## Protein composition of rat heart myocardium from control, diabetic and empagliflozin-treated animals (1 to 325 of 4229)

Heart muscle from rats was analysed by label-free data-independent mass spectrometry, pooling healthy controls, rats made diabetic with streptozotocin (a toxin that destroys insulin-producing beta cells, modelling type 1 diabetes) and diabetic rats given empagliflozin for 12 weeks. Empagliflozin inhibits the sodium-glucose cotransporter 2 in the kidney, lowering blood glucose by increasing its loss in urine, and it reduces heart failure risk in patients. The pooled list describes what myocardium contains overall, not differences between the groups.

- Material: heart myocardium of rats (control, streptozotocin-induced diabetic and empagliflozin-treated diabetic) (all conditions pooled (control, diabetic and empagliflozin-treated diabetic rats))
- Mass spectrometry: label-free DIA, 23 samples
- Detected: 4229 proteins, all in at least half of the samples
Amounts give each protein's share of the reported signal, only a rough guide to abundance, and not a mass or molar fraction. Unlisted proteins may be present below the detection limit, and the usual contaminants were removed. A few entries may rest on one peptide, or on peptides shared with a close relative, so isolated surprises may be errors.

gene_name	share (ppm)
Actb/Actg1	51000
A0A0G2JSW3	37000
Myh7	30000
Myl3	28000
Myl2	27000
Slc25a5	25000
Tpm1	25000
Slc25a4	25000
Hba1	22000
Atp5f1b	21000
Atp5f1a	20000
Mdh2	18000
Fabp3	15000
Myh6	15000
Mb	14000
Ldhb	14000
Ckmt2	13000
Alb	10000
Mdh1	8600
Acadl	8500
Idh2	8400
Ckm	8200
Tnnt2	7000
D3ZD09	6100
Gapdh	6100
Cryab	6000
Atp5mf	5700
Q6IRH6	5600
Mt-co2	5600
Cox4i1	5300
P11517	5200
Aco2	5100
Tnnc1	4600
Cox5b	4600
Got2	4600
Tnni3	4500
H2aj	4500
Acot2	4400
Hadhb	4400
Cycs	4400
H4c2	4300
B2RZD6	3800
Acaa2	3700
Actn2	3700
Acat1	3600
Etfb	3600
Nnt	3500
Cs	3500
Q6P725	3400
Pdha1	3300
Uqcrc1	3200
Atp5po	3200
Vdac1	3100
Q00715	3100
Uqcrfs1	3000
Etfa	3000
Atp5f1d	2900
Atp5f1c	2900
Cox5a	2800
Tpm3	2700
Uqcrc2	2700
Tpi1	2700
Hadh	2700
Dlat	2600
Pkm	2500
Atp5pd	2500
H3-3b	2500
Aldoart2	2500
Atp5pb	2500
Idh1	2500
F1M8F6	2400
Hspb6	2400
Ndufs3	2300
Ndufs1	2300
Decr1	2300
Eci1	2200
Ehd4	2200
Atp2a2	2100
Eef1a1	2100
H1-4	2100
Ndufa13	2000
Hbb-b1	2000
Aldoa	2000
Actn4	2000
Got1	2000
Mybpc3	2000
Ldha	2000
Vdac3	1900
Dlst	1900
Pdhb	1800
Pygm	1800
Atp5me	1800
Meioc	1800
Fabp4	1700
Igg-2a	1700
Cul7	1700
Eno1	1700
Pln	1600
Rps27a	1600
Acsl1	1600
Suclg1	1600
Acadm	1600
Hspe1	1600
Tf	1600
Nme2	1600
Hadha	1500
Sod1	1500
Uqcrh	1500
Hspa8	1500
Ldb3	1500
P56571	1500
Myh8	1500
Ndufs2	1500
Cyc1	1400
Casq2	1400
Ech1	1400
Dld	1400
Ogdh	1400
Prdx5	1400
Slc25a11	1400
Prdx3	1400
Sod2	1300
Acadvl	1300
Pgk1	1300
Sucla2	1300
Myom2	1300
Hsd17b10	1200
Myl6	1200
Maoa	1200
Ndufv2	1200
Ndufv1	1200
Aldh6a1	1200
Vdac2	1100
Pebp1	1100
Hspd1	1100
Myoz2	1100
Hspa9	1100
Hsp90aa1	1100
Tuba1b	1100
Etfdh	1100
Pgam2	1100
Myom1	1100
Ak1	1000
Tubb2a	1000
Sdha	1000
Col6a1	1000
Uqcr10	990
Helz	980
Atp5pf	980
Myh7b	930
Echs1	920
Ndufb5	910
Sdhb	910
Akr1b1	890
Uqcrq	890
Ahnak	880
Fh	880
Acads	880
Ndufa10	870
Ndufb10	860
Anxa5	860
Prdx6	850
Cox6c2	840
D3ZZ21	840
Ndufa9	840
Atp5f1e	830
Pdlim5	830
Cd36	820
Park7	820
Serpina1	810
Pygb	810
Col6a2	790
Uqcrb	790
Q5PQZ9	790
Ppia	780
Idh3a	780
Csrp3	770
Ighm	770
Ndufa2	770
Aldh2	760
Tufm	760
Q7TMZ9	740
MHCEO	740
Cpt1b	740
Phb1	730
Prdx2	730
Hpx	710
Gpx1	710
A0A0G2K793	690
Ndufb11	680
Srl	670
Nipsnap2	670
Oxct1	670
Cox7a2	660
CYTB	660
Q5RJN0	640
Ttn	640
Slc25a12	620
Ywhae	620
Ndufa12	610
Tubb4b	610
Prdx1	590
Hsdl2	590
Hspb1	590
Cbr1l2	580
Q9JJ49	570
P08932	570
Eno3	570
Ndufb7	570
Ndufs4	570
Tgm2	560
Mug1	560
Igh-1a	560
Mif	560
Ndufa7	560
Ndufs5	560
Tuba4a	550
Phb2	550
Cbr1	540
Eef1a2	540
Cpt2	530
Atp1a1	520
Ndufab1	520
Ndufs8	510
Actbl2	510
Ndufs6	510
Ndufa3	500
Vcl	500
Ndufa5	500
Ogdhl	490
Col1a1	490
Ndufb8	470
Coq9	470
Ndufb9	470
Fam162a	460
Atp1b1	460
Gstm2	460
Ywhab	460
Dhrs4	450
Samm50	440
Anxa6	440
Ndrg2	440
Cisd1	430
Q66HP8	430
Pgam1	420
Hprt1	420
Immt	410
Lgals1	410
Ndufa6	410
Flnc	400
Ndufv3	400
Vim	400
Lamb2	400
LOC500183	400
Slc25a13	400
Mt-co1	390
Vcp	390
Ckb	390
Aifm1	380
Ndufb4	370
Dbi	370
Gpi	370
A1m	370
Chchd3	360
Msn	360
Acsf2	360
Trap1	360
Mpc2	360
Q63580	350
Apoa1	350
Nkx2-5	350
Mtch2	350
Hspa5	350
Coq8a	350
Map1	340
Mvp	340
Pgm1	340
Atp1a2	340
Mt-nd5	340
D4A4P3	340
Idh3g	340
Cavin1	340
Mt-nd3	340
Cox7c	330
Pccb	330
Hint1	330
Prdx4	320
B4F789	320
Suclg2	320
Ndufa8	320
Ddt	320
Hibadh	310
Eci2	310
Pfkm	310
Ehd2	310
Acot13	300
Cav1	300
Gstm7	300
Pfn1	300
Acsl6	300
Atp5mg	300
Lum	300
Sorbs2	300
Fhl2	300
Ndufa11	290
Col4a1	290
Fbn1	290
Tubb3	290
Sdhc	290
Crat	290
Ahsg	290
Hsp90b1	290
Fgg	280
Ak2	280
Hk1	280
D3Z874	270
Atp5mk	270
Col4a3	270
Apoo	270
Ca2	270
Lmna	270
Acss1	270
Maob	270
Gstm1	270
Bsg	270

The most abundant proteins are those expected of working cardiac muscle: the sarcomere (Myh7, Myh6, Myl2, Myl3, Tpm1, cardiac troponins, Actn2), the ATP synthase, ADP/ATP translocases and creatine kinases of energy transfer, and fatty-acid oxidation enzymes such as Fabp3, Acadl, Hadhb and Acaa2, consistent with the heart's reliance on lipid fuel. Hemoglobin and albumin come from blood retained in the tissue. Actin isoforms share most peptides, so the assignment to cytoplasmic actin should not be taken at face value.